# Staphylococcus aureus Phosphoribosylformylglycinamidine synthase subunit PurS (purS)

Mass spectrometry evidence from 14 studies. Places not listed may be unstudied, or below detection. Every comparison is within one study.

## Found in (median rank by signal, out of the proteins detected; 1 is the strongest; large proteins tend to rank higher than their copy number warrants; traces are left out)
- cultured cells  no. 410 of 1500 (11 studies, middle half 200 to 650)

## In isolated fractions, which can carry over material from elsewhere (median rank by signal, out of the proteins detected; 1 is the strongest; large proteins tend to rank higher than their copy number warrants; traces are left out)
- cultured cells, culture medium  no. 370 of 1400 (1 study)

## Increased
- A549 cell infection environment vs TSB medium, in ciprofloxacin-resistant Staphylococcus aureus (strain NCTC 8325 background): 41-fold (n=3)
- A549 cell infection environment vs TSB medium, in ciprofloxacin-sensitive Staphylococcus aureus (strain NCTC 8325 background): 13-fold (n=3)
- monensin-resistant mutant 1 vs susceptible parent strain, in Staphylococcus aureus USA300 JE2 strains grown in Mueller-Hinton broth: 6-fold (n=2)
- monensin-resistant mutant 2 vs susceptible parent strain, in Staphylococcus aureus USA300 JE2 strains grown in Mueller-Hinton broth: 2.8-fold (n=2)
- monensin-resistant mutant 3 vs susceptible parent strain, in Staphylococcus aureus USA300 JE2 strains grown in Mueller-Hinton broth: 2.4-fold (n=2)
- monensin-resistant mutant 4 vs susceptible parent strain, in Staphylococcus aureus USA300 JE2 strains grown in Mueller-Hinton broth: 2.6-fold (n=2)
- 16 h vs 3 h of growth, in cells of Staphylococcus aureus USA300 LAC grown in TSB: 1.6-fold (n=4)
- 16 h vs 3 h of growth, in secreted proteins from Staphylococcus aureus USA300 LAC cultures grown in TSB: 3.2-fold (n=4)
- SS1045B (0.5 uM, 18 h) vs DMSO vehicle, in culture supernatant (secretome) of methicillin-resistant Staphylococcus aureus MRSA-1369 grown in chemically defined medium: 1.3-fold (n=3)
- growth on bovine serum vs growth on BHI, in Staphylococcus aureus JE2 (MRSA) cultures grown on agar: 11-fold (n=5)

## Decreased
- pooled human serum (2 h) vs RPMI 1640 medium (2 h), in Staphylococcus aureus strain BPH2819 cultured cells: 6.7-fold (n=6)
- ciprofloxacin-resistant vs ciprofloxacin-sensitive strain, both in TSB medium, in ciprofloxacin-resistant Staphylococcus aureus (strain NCTC 8325 background) vs ciprofloxacin-sensitive Staphylococcus aureus (strain NCTC 8325 background): 1.6-fold (n=3)
- 3.13 µM I16 vs DMSO, exponential phase, in Staphylococcus aureus NCTC 8325 cultures in exponential growth phase: 1.9-fold (n=3)
- 500 µM 2,2-dipyridyl (6 h) vs untreated, in Staphylococcus aureus USA300 LAC wild-type cells grown in TSB: 2.6-fold (n=3)
- 6 µM L15 (5 h) vs DMSO, in Staphylococcus aureus USA300 Lac (JE2) cells: 1.8-fold (n=4)
- growth in milk vs growth on bovine serum, in Staphylococcus aureus JE2 (MRSA) cultures grown on agar: 12-fold (n=5)